## Serum metabolite changes after four weeks of everolimus in advanced renal cell carcinoma

Patients with advanced renal cell carcinoma whose disease had progressed after antiangiogenic therapy were randomized in a phase 3 trial to everolimus or nivolumab. This comparison covers serum from the everolimus arm, taken after four weeks of treatment and before treatment began. Everolimus is an oral mTOR inhibitor given at 10 mg daily; mTOR is a kinase that couples nutrient signals to cell growth and lipid synthesis. Metabolites were measured by HILIC LC-MS in positive mode.

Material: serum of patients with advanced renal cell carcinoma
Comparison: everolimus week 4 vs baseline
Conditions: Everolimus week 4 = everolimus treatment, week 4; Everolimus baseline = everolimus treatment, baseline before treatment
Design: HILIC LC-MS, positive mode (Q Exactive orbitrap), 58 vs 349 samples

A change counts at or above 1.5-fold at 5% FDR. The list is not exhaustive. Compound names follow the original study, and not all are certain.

Of 188 compounds compared, 4 were higher and 7 lower in “Everolimus week 4” than in “Everolimus baseline”.

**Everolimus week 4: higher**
Compound,Fold change,Consistent replicates
DG 34:2,2-fold,47/58
DG 34:1 (tentative),1.9-fold,47/58
SM with a 18:2 acyl chain,1.6-fold,46/58
CAR 14:2,1.6-fold,51/58

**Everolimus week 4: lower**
Molecule,Fold change,Consistent replicates
5-Hydroxytryptophan,2.8-fold,47/55
Serotonin,2.7-fold,49/58
"N1,N12-Diacetylspermine",2.4-fold,37/51
Inosine,2.3-fold,46/58
8-Hydroxy-2'-deoxyguanosine,2-fold,45/58
N-Acetylornithine,1.9-fold,47/58
Hypoxanthine,1.6-fold,47/58

Two diacylglycerols, an 18:2 sphingomyelin and a C14:2 acylcarnitine rise, consistent with the raised blood lipids often seen with mTOR inhibitors. Serotonin and its precursor 5-hydroxytryptophan fall most, along with the purines inosine and hypoxanthine and the polyamine N1,N12-diacetylspermine. Serum serotonin comes mostly from platelets during clotting, so part of its drop may reflect the lower platelet counts that everolimus can cause.